PA0372, Probable zinc protease, Pseudomonas aeruginosa [Q9I6C2]

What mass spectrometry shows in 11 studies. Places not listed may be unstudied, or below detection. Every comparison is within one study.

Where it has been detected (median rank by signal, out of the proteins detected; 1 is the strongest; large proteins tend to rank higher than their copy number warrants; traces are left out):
  cultured cells (Pseudomonas aeruginosa with Pseudomonas phage phiKZ) — rank 500 of 3300 (1 study)
  cultured cells — rank 750 of 2800 (9 studies, middle half 700 to 820)
  cultured cells (Pseudomonas aeruginosa with Pseudomonas phage WCHPA-P1) — rank 1400 of 3400 (1 study)
  intracellular in epithelial cells (Pseudomonas aeruginosa with Homo sapiens) — rank 1700 of 4200 (1 study)

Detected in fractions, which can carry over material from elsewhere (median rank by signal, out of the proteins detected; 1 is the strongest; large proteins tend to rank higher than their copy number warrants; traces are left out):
  cultured cells, extracellular vesicles — rank 320 of 1200 (1 study)

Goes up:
  carbenicillin (4 h) vs untreated 4 h control, in Pseudomonas aeruginosa clinical isolate LESB58 grown in cation-adjusted Mueller-Hinton broth: 3.3x (n=4)

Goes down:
  oxaborole-resistant mutant 5 vs wild type, in Pseudomonas aeruginosa cultured in LB medium to early stationary phase: 1.7x (n=4)
  oxaborole-resistant mutant 7 vs wild type, in Pseudomonas aeruginosa cultured in LB medium to early stationary phase: 1.5x (n=4)